**HECT-type E3 ubiquitin transferase (C6EQH2), Mus musculus**

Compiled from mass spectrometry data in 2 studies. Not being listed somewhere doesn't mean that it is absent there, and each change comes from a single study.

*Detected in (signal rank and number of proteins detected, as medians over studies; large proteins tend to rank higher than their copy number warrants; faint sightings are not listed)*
B cells; #3200 of 7500 (1 study)
prefrontal cortex; #3600 of 6200 (1 study)

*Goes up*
TLR9 ligand added vs none, in wild-type B cells stimulated with anti-IgM and anti-CD40 — splenic CD23+ B cells from mice, purified and stimulated in vitro — 1.4-fold (n=4)
TLR9 ligand added vs none, in Rock1 knockout B cells stimulated with anti-IgM and anti-CD40 — splenic CD23+ B cells from mice, purified and stimulated in vitro — 1.3-fold (n=4)